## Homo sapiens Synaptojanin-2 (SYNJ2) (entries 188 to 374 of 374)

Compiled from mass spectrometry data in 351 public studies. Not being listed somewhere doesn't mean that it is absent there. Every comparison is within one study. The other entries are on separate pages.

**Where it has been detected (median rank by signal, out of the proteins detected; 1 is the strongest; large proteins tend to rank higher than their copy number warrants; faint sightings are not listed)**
- MOLT-4 cells	no. 4100 of 6100 (1 study)
- Jurkat cells	no. 4700 of 7700 (3 studies, 2100 to 4900)
- pancreatic neuroendocrine neoplasm	no. 4400 of 7000 (1 study)
- cultured cancer cells	no. 4800 of 8300 (1 study)
- transplanted colon organoids	no. 4400 of 6700 (1 study)
- mammary xenograft tumor (Homo sapiens with Mus musculus)	no. 4800 of 8100 (1 study)
- RCC4 cells	no. 4300 of 6300 (1 study)
- SW620 cells	no. 4600 of 7300 (2 studies, 4200 to 5000)
- JJN-3 cells	no. 4900 of 8400 (1 study)
- proximal tubular epithelial cells	no. 4300 of 6400 (1 study)
- iPSC-derived astrocytes	no. 4500 of 6900 (2 studies, 4100 to 4900)
- OV231 cells	no. 4600 of 7200 (1 study)
- A549 cells (Homo sapiens with Influenza A virus)	no. 5000 of 8600 (3 studies, 3100 to 5400)
- A549 cells (Homo sapiens with Simian adenovirus Y25 with Severe acute respiratory syndrome coronavirus 2)	no. 4400 of 6400 (1 study)
- SW480 cells	no. 5000 of 8200 (4 studies, 4700 to 5500)
- cholangiocytes	no. 4800 of 7500 (1 study)
- KCNR cells	no. 5200 of 8700 (1 study)
- MDA-MB-468 cells	no. 4600 of 6700 (3 studies, 2600 to 6200)
- TEX cells	no. 4600 of 6800 (1 study)
- pancreatic islets	no. 4700 of 6900 (1 study)
- exocrine pancreas	no. 4700 of 6700 (1 study)
- Caco-2 cells	no. 4900 of 7400 (1 study)
- Huh7 cells (Homo sapiens with MERS coronavirus)	no. 4800 of 6900 (1 study)
- Caco-2 cells (Homo sapiens with Severe acute respiratory syndrome coronavirus 2)	no. 5000 of 7400 (1 study)
- prostate cancer organoids	no. 4900 of 7100 (1 study)
- embryoid bodies	no. 5000 of 7200 (1 study)
- MAST109 cells	no. 5500 of 8700 (1 study)
- induced pluripotent stem cells	no. 5200 of 8000 (5 studies, 2200 to 6200)
- HMy2.C1R cells	no. 5200 of 7700 (1 study)
- Flp-In T-REx 293 cells	no. 5400 of 8300 (1 study)
- IMR-90 cells	no. 5100 of 7500 (1 study)
- SH-SY5Y cells	no. 5600 of 8700 (3 studies, 4200 to 6500)
- SEM cells	no. 5500 of 8100 (1 study)
- head and neck squamous cell carcinoma tumor	no. 5900 of 9200 (1 study)
- TT cells	no. 5600 of 8100 (1 study)
- COR-L24 cells	no. 5800 of 8500 (1 study)
- Mast97 cells	no. 5900 of 8700 (1 study)
- trophectoderm-like cells	no. 5900 of 8600 (1 study)
- lymphoma cell lines	no. 6100 of 9100 (1 study)
- lung	no. 6400 of 9800 (2 studies, 5600 to 7300)

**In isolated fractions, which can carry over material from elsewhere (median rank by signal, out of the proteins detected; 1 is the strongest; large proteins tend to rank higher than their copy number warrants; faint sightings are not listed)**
- brain white matter, myelin	no. 610 of 4600 (1 study)
- fibroblasts, organelles	no. 850 of 6700 (1 study)
- fibroblasts, cytosol (Homo sapiens with Murine respirovirus)	no. 870 of 5900 (1 study)
- fibroblasts, organelles (Homo sapiens with Murine respirovirus)	no. 930 of 6700 (1 study)
- fibroblasts, cytosol	no. 890 of 6100 (1 study)
- T47D cells, mitochondria	no. 540 of 2100 (1 study)
- Huh7 cells, cytoplasm	no. 1200 of 5700 (1 study)
- Huh7 cells, nucleus	no. 1100 of 4200 (1 study)
- engineered vascular tissue, ECM-enriched extract (guanidine)	no. 1900 of 7800 (1 study)
- fibroblasts, nucleus	no. 1800 of 6600 (1 study)
- iPSC-derived cardiac fibroblast matrix, decellularized extracellular matrix	no. 1700 of 5700 (1 study)
- engineered vascular tissue, soluble extract	no. 2200 of 8100 (1 study)

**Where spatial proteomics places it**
- nucleus (UniProt gives cytoplasm and cell membrane)	U2OS cells, CFBE41o- cells
- microtubule cytoskeleton	HEK293 cells
- cytosol	SGBS adipocytes

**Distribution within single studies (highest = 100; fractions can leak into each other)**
- thyroid cancer cells 100, liver cancer cell lines 59, central nervous system cancer cell lines 58, pleura cancer cell lines 47, down to endometrium cancer cell lines 21
- BT-549 cells 100, HCC1187 cells 82, HCC1954 cells 64, HCC70 cells 64, down to LCC2 cells 41
- HCC1143 cells 100, HCC1419 cells 80, MDA-MB-157 cells 66, HCC38 cells 52, down to BT-20 cells 41
- MDA-MB-231 cells 100, BT-549 cells 85, SUM185PE cells 56, HCC2157 cells 53, down to HCC1599 cells 38
- foreskin fibroblasts 100, induced pluripotent stem cells 32, embryoid bodies 29
- HT-29 cells 100, induced pluripotent stem cells 74, RKO cells 54
- foreskin fibroblasts 100, embryonic stem cells 51, embryoid bodies 49
- foreskin fibroblasts 100, embryoid bodies 76, embryonic stem cells 55
- TALL-104 cells 100, CCRF-HSB-2 cells 96, RPMI-8402 cells 80, ALL-SIL cells 78, down to MN-60 cells 16
- SU.86.86 cells 100, COR-L24 cells 40, TT cells 36, KYSE-270 cells 8
- RPE1 cells 100, U2OS cells 33, HCT116 cells 25, HEK293T cells 15
- SNU-387 cells 100, Hep3B cells 67, HepG2 cells 61, HuH-6 cells 60, down to PH5CH hepatocytes 14
- PANC-1 cells 100, Panc 10.05 cells 49, AsPC-1 cells 43, SW1990 cells 35, down to MIA PaCa-2 cells 15
- GAMG cells 100, HEK293 cells 11, U2OS cells 10, HepG2 cells 6, down to LNCaP cells 1
- SNU-387 cells 100, Hep3B cells 68, HepG2 cells 62, Huh-6 cells 61, down to PH5CM-LTb1 cells 9

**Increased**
- CR-1-31-B (10 nM, 36 h) vs DMSO — human A375 melanoma cells — 1.6x (n=4)
- EBV infection (2 days) vs uninfected — primary B cells isolated from human peripheral blood and cultured — 1.4x (n=3)
- EBV infection (4 days) vs uninfected — primary B cells isolated from human peripheral blood and cultured — 2.2x (n=3)
- EBV infection (7 days) vs uninfected — primary B cells isolated from human peripheral blood and cultured — 2.4x (n=3)
- EBV infection (14 days) vs uninfected — primary B cells isolated from human peripheral blood and cultured — 2.3x (n=3)
- FBL knockdown vs scrambled control, 96 h — cultured human cells — 1.3x (n=3)
- embryoid body differentiation vs undifferentiated stem cells — embryoid bodies differentiated from human HS980 embryonic stem cells vs human HS980 embryonic stem cells — 1.4x (n=3)
- auxin-induced UPF1 depletion (18 h) vs DMSO — human HCT116 cells with auxin-inducible degron-tagged UPF1 — 1.5x (n=5)
- NDUFAF1 knockout vs wild type — human HEK293T cells — 2.3x (n=3)
- NDUFAF4 knockout vs wild type — human HEK293T cells — 1.8x (n=3)
- TIMMDC1 knockout vs wild type — human HEK293T cells — 1.7x (n=3)
- HNF4A SUMO consensus motif mutant (K365R, D367A) vs wild type, at day 9 — hepatic progenitor cells (day 9 of differentiation) derived from human embryonic stem cells — quantified only in Day 9 SUMO mutant (n=4)
- miR-940 overexpression vs control pre-miR transfection — human HT-1080 fibrosarcoma cells — 1.6x (n=4)
- day 17 of differentiation vs day 0 — human induced pluripotent stem cells differentiated into keratinocytes in culture — 1.7x (n=5)
- chronic BRAF-inhibitor resistant vs parental, both DMSO-treated — human K029A melanoma cells — 4.2x (n=3)
- pitavastatin (24 h) vs DMSO, in LacZ-expressing cells — chronically BRAF-inhibitor adapted human K029A melanoma cells — 1.4x (n=3)
- large cell neuroendocrine carcinoma vs adenocarcinoma — early-stage non-small cell lung cancer tumours — 1.3x (n=10)
- long-term estrogen-deprived (LTED) vs parental, both serum-starved and unstimulated — human MCF7 breast cancer cells — 2.9x (n=3)
- tamoxifen-resistant (TAMR) vs parental, both serum-starved and unstimulated — human MCF7 breast cancer cells — 3x (n=3)
- long-term estrogen-deprived (LTED) cells in their own estrogen-free medium vs parental cells in normal medium — human MCF7 breast cancer cells — 3.6x (n=3)
- tamoxifen-resistant (TAMR) cells with 4-hydroxytamoxifen vs parental cells in normal medium — human MCF7 breast cancer cells — 3.5x (n=3)
- long-term estrogen deprivation vs parental regular medium — human MCF7 breast cancer cells — 2.9x (n=3)
- radioresistant vs parental (radiosensitive) — human MDA-MB-231 triple-negative breast cancer cells — 4.3x (n=3)
- PC3 prostate cancer cells vs benign RWPE-1 cells, both in MEM — human PC3 prostate cancer cells vs human RWPE-1 benign prostate epithelial cells — 4.6x (n=3)
- 10 µM TBBPA vs DMSO (8 days) — in vitro differentiated human SGBS adipocytes — 1.9x (n=4)
- 10 µM TCBPA vs DMSO (8 days) — in vitro differentiated human SGBS adipocytes — 1.6x (n=4)
- 2% DMSO vs N2B27 medium without DMSO — human naive pluripotent stem cells differentiated in 2D culture toward trophectoderm — 1.6x
- temozolomide for 6 days vs untreated — human U251 glioblastoma cells under continuous temozolomide treatment — 1.6x (n=5)
- temozolomide for 10 days vs untreated — human U251 glioblastoma cells under continuous temozolomide treatment — 1.7x (n=5)
- temozolomide for 13 days vs untreated — human U251 glioblastoma cells under continuous temozolomide treatment — 1.7x (n=5)
- temozolomide for 21 days vs untreated — human U251 glioblastoma cells under continuous temozolomide treatment — 2.1x (n=5)

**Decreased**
- dexamethasone (1 µM, 48 h) vs untreated — human A549 lung adenocarcinoma cells — 3.6x (n=4)
- adrenocortical tumour vs normal adrenal tissue — adrenal gland tissue from children — 2.1x (n=32)
- interferon gamma (600 ng/ml, 48 h) vs DMSO vehicle control — colorectal cancer patient-derived organoid cells expanded in culture — 1.6x (n=3)
- cortical organoids (IDMA medium) vs undifferentiated iPSCs — 10-week cortical organoids differentiated from human induced pluripotent stem cells vs human induced pluripotent stem cells (UCLiOO017-A-1 line) — quantified only in iPSC (n=3)
- 14 days of differentiation (PBS) vs undifferentiated — human neural stem cells differentiated in culture for 14 days vs human neural stem cells in culture — quantified only in undifferentiated (n=3)
- neoplastic parenchyma vs histologically healthy acinar parenchyma — microdissected parenchymal regions of pancreas from pancreatic ductal adenocarcinoma patients — 2x (n=9)
- invasive carcinoma vs FOXJ1-negative epithelium — laser-microdissected epithelial cells from human fallopian tube lesions and high-grade serous carcinoma — 1.7x (n=6)
- gefitinib-resistant HCC827/GR vs parental HCC827 — human HCC827 lung adenocarcinoma cells — 1.8x (n=3)
- BRG1 knockout after 8 months vs early time point — human HCT116 colorectal cancer cells — 1.6x (n=2)
- indisulam (24 h) vs DMSO — human HCT116 cells — 1.5x (n=6)
- NDUFB10 knockout vs wild type — human HEK293T cells — quantified only in wild type (n=3)
- MG132 vs DMSO in cysteine-free medium — human HEK293T cells — 1.6x (n=4)
- HCMV infection (48 h) vs mock, in wild-type cells — human HFF-1 foreskin fibroblasts — 1.6x (n=4)
- HCMV infection (72 h) vs mock, in wild-type cells — human HFF-1 foreskin fibroblasts — 1.8x (n=4)
- HCMV infection (72 h) vs mock, in ZAP knockout cells — human HFF-1 foreskin fibroblasts — 1.5x (n=4)
- NCGC-6782 (1 µM, 24 h) vs DMSO — human HT-1080 cells — 3.6x (n=4)
- ionizing radiation-induced senescence vs proliferating cells — human hTERT RPE-1 retinal pigment epithelial cells — 2.3x (n=4)
- DMAG-17 (3 days) vs untreated — proliferative early-passage human IMR90 lung fibroblasts — 2x (n=3)
- day 4 vs day 0 of neuronal differentiation — H9 human embryonic stem cells differentiating into induced neurons by NGN2 induction — 2.2x (n=2)
- day 6 vs day 0 of neuronal differentiation — H9 human embryonic stem cells differentiating into induced neurons by NGN2 induction — 2.9x (n=2)
- day 8 vs day 0 of neuronal differentiation — H9 human embryonic stem cells differentiating into induced neurons by NGN2 induction — 3.5x (n=2)
- day 10 vs day 0 of neuronal differentiation — H9 human embryonic stem cells differentiating into induced neurons by NGN2 induction — 3.2x (n=2)
- day 12 vs day 0 of neuronal differentiation — H9 human embryonic stem cells differentiating into induced neurons by NGN2 induction — 3.1x (n=2)
- day 7 of neuronal induction vs undifferentiated iPSCs — human iPSC-derived cells carrying doxycycline-inducible NGN2, cultured feeder-free — quantified only in iPSC (n=3)
- day 14 of neuronal induction vs undifferentiated iPSCs — human iPSC-derived cells carrying doxycycline-inducible NGN2, cultured feeder-free — quantified only in iPSC (n=3)
- iPSC 201B7 vs parental dermal fibroblasts — human induced pluripotent stem cells 201B7 vs human dermal fibroblasts HDF1388 in culture — 5x (n=3)
- passage 0 vs day 17 of differentiation — human induced pluripotent stem cells differentiated into keratinocytes in culture — 1.7x (n=5)
- day 14 of neuronal differentiation vs undifferentiated iPSCs — human KOLF2.1J iPSCs differentiated into neurons in culture — 2.4x (n=5)
- day 28 of neuronal differentiation vs undifferentiated iPSCs — human KOLF2.1J iPSCs differentiated into neurons in culture — 2.8x (n=5)
- day 17 of differentiation vs day 0 iPSCs — human Ff-I01 iPSCs differentiated into hepatocyte-like cells in 2D culture — 4.1x (n=2)
- LNCaP prostate cancer cells vs benign RWPE-1 cells, both in MEM — human LNCaP prostate cancer cells vs human RWPE-1 benign prostate epithelial cells — quantified only in RWPE-1 MEM (n=3)
- actinomycin D (18 h) vs untreated — human MDA-MB-231 breast cancer cells — 1.6x (n=5)
- ALKAL2 with lorlatinib vs ALKAL2 alone, 24 h — human NB1 neuroblastoma cells — 1.5x (n=2)
- 5 uM brequinar (24 h) vs DMSO — human PaTu-8902 pancreatic cancer cells — 1.5x (n=3)
- 500 nM brequinar (7 days) vs DMSO — human PaTu-8902 pancreatic cancer cells — 2.1x (n=3)
- 5 uM brequinar (7 days) vs DMSO — human PaTu-8902 pancreatic cancer cells — 2.5x (n=3)
- long-term zinc treatment vs untreated — human PC-3 prostate cancer cells — 5.5x (n=3)
- day 3 vs day 0 of neuronal induction, 2D culture — human ReNcell neural stem cells differentiated into neurons — 1.8x (n=2)
- day 8 vs day 0 of neuronal induction, 2D culture — human ReNcell neural stem cells differentiated into neurons — 2.1x (n=2)
- day 18 vs day 0 of neuronal induction, 2D culture — human ReNcell neural stem cells differentiated into neurons — 2x (n=2)
- day 3 vs day 0 of neuronal induction, 3D culture — human ReNcell neural stem cells differentiated into neurons — 2x (n=2); this study has 2 more such comparisons
- palbociclib 6 days vs 2 days — human RPE1 cells arrested in G1 with palbociclib — 1.5x (n=3)
- 10 µM L41 (72 h) vs untreated — human U251 glioblastoma cells — 2.4x (n=3)
- 32 °C vs 37 °C in non-silencing control cells — human U-2 OS osteosarcoma cells — quantified only in control 37 °C (n=4)
- H2O2 (60 min) vs untreated — chromatin fraction of human U2OS cells — quantified only in untreated (n=4)

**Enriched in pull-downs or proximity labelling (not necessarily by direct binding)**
- BirA*-GR pull-down vs BirA* alone, both vehicle-treated — BioID streptavidin pull-downs of BirA*-GR from human Flp-In T-REx 293 cells vs streptavidin pull-downs of BirA* control from human Flp-In T-REx 293 cells — 7.2x (n=2)
- FLAG-TurboID-UPF1 vs FLAG-TurboID alone, in SMG7 knockout cells with SMG5 knockdown — streptavidin pull-downs of biotinylated proteins from human Flp-In T-REx 293 cells expressing FLAG-TurboID constructs — quantified only in UPF1 KO+SMG5 KD (n=3)
- FLAG-KBP1 pull-down vs empty vector — anti-FLAG pull-downs from human HCT116 cells — 4x (n=7)
- RNPS1 C-terminal deletion-TurboID vs NLS-TurboID control — streptavidin pull-downs of biotinylated proteins from human HEK293 Flp-In T-REx cells expressing FLAG-TurboID constructs — quantified only in RNPS1 DelC (n=4)
- RNPS1 RRM-TurboID vs NLS-TurboID control — streptavidin pull-downs of biotinylated proteins from human HEK293 Flp-In T-REx cells expressing FLAG-TurboID constructs — quantified only in RNPS1 RRM (n=4)
- TurboID-SCAPER pull-down vs untagged cells, both with combretastatin A4 — streptavidin pull-downs of biotinylated proteins from human Flp-In T-REx HEK293 cells — 3.3x (n=2)
- HA-miniTurboID-DPP9 pull-down vs DPP9 knockout cells without bait — streptavidin pull-downs of biotinylated proteins from human HEK293 DPP9 knockout Flp-In T-REx cells — quantified only in mTB-DPP9 bait (n=3)
- TRMT112-BirA* pull-down vs eGFP-BirA* — BioID streptavidin pull-downs from human HEK293T cells — 3x (n=5)
- wild-type ZFP36L1-APEX2 pull-down vs GFP-APEX2 control — streptavidin pull-downs of APEX2-labelled proteins from human HEK293T cells expressing APEX2 fusion constructs — 2.3x (n=3)
- wild-type SGTA-BioID2 vs Myc-BioID2 — streptavidin pull-downs of biotinylated proteins from SGTA-knockout human HepG2 cells expressing BioID2 fusions — quantified only in SGTA wild-type (n=3)
- FLAG-KBP1 pull-down vs empty vector — anti-FLAG pull-downs from human HKE3 cells — 14x (n=7)
- GFP-WDFY2 pull-down vs GFP alone — GFP-Trap pull-downs from human hTERT-RPE1 cells stably expressing GFP-WDFY2 vs GFP-Trap pull-downs from human hTERT-RPE1 cells stably expressing GFP — quantified only in GFP-WDFY2 (n=3)
- Kv1.3-TurboID fusion pull-down vs non-TurboID control pull-down — streptavidin pull-downs of biotinylated proteins from human Jurkat T cells — quantified only in Kv1.3-TurboID (n=3)
- BirA-KINDLIN3 vs wild type, both with biotin — streptavidin pull-downs from human NB4 promyelocytic leukemia cells differentiated with ATRA for 7 days — quantified only in BirA-KINDLIN3 + biotin (n=3)
- TurboID-CSN5 with biotin vs without biotin — streptavidin pull-downs from human RPMI8226 cells expressing TurboID-CSN5 — 6.7x (n=3)
- MX2-TurboID fusion vs TurboID released from MX2 (T2A control), no interferon — streptavidin pull-downs of biotinylated proteins from human U87-MG cells expressing doxycycline-induced MX2 constructs with TurboID — 2.8x (n=4)
- MX2-TurboID fusion vs TurboID released from MX2 (T2A control), both infected with HSV-1 — streptavidin pull-downs of biotinylated proteins from human U87-MG cells expressing doxycycline-induced MX2 constructs with TurboID — 2.8x (n=4)

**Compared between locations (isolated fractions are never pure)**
- primary adipocytes vs stromal vascular fraction — Homo sapiens — 1.5x higher (n=7)
- nucleus vs cytosol, resting cells — Homo sapiens CD4+ T cells — 2.3x lower (n=3)
- FOXJ1-positive vs FOXJ1-negative epithelium — laser-microdissected epithelial cells from human fallopian tube lesions and high-grade serous carcinoma — 1.5x lower (n=25)
- fibroblasts vs iPSCs — Homo sapiens — 3.1x higher (n=3)
- foreskin fibroblasts vs H9 embryonic stem cells — Homo sapiens — 2x higher (n=3)
- foreskin fibroblasts vs HS980 embryonic stem cells — Homo sapiens — 1.8x higher (n=3)
- immortalized HCMEC/D3 cells vs primary HBMVEC — Homo sapiens — 2x lower (n=3)
- hepatic stellate cells vs hepatocytes — Homo sapiens — quantified only in Stellate cells (n=3)
- HepG2 cells vs PH5CH hepatocytes — Homo sapiens — 4.2x higher (n=3)
- HT-29 cells vs iPSCs — Homo sapiens — 1.4x higher (n=3)
- low-density vs normal-density neutrophils, both from G-CSF-treated donors — Homo sapiens — 11x lower (n=6)
- RKO cells vs iPSCs — Homo sapiens — 1.4x lower (n=3)

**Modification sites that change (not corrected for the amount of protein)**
- S1124 phosphorylation (O15056): 10% serum (10 min) vs untreated — human BT-474 cells — 3.6x lower (n=4)
- S1124 phosphorylation (O15056): 10% serum (10 min) vs untreated — human cardiac myocytes (HCM) in culture — 3.4x lower (n=4)
- S1124 phosphorylation (O15056): tamoxifen-resistant (TAMR) vs parental, both serum-starved and unstimulated — human MCF7 breast cancer cells — 6.6x higher (n=3)
- S1124 phosphorylation (O15056): 10% serum (10 min) vs untreated — human ML-1 cells — 5.1x lower (n=4)
- S1191 phosphorylation (O15056): 10% serum (10 min) vs untreated — human cardiac myocytes (HCM) in culture — 13x lower (n=4)
- S1191 phosphorylation (O15056): cisplatin for 24 h vs untreated, V5-CT45 cells — human OVCAR5 ovarian cancer cells — quantified only in CT45 untreated (n=4)
- S1251 phosphorylation (O15056): 10% serum (10 min) vs untreated — human BT-474 cells — 9.1x higher (n=4)
- S1251 phosphorylation (O15056): GLP-1 (100 nM) vs buffer with 10 mM glucose — human pancreatic islets from an organ donor — 2.5x lower (n=4)
- S1443 phosphorylation (O15056): 10% serum (10 min) vs untreated — human cardiac myocytes (HCM) in culture — 5.1x higher (n=4)
- S1443 phosphorylation (O15056): okadaic acid vs untreated — human retinal pigment epithelial cells — 1.5x higher (n=3)
- T1212 phosphorylation (O15056): okadaic acid vs untreated — human retinal pigment epithelial cells — 1.8x higher (n=3)
- T510 phosphorylation (O15056): 10% serum (10 min) vs untreated — human ML-1 cells — 3x higher (n=4)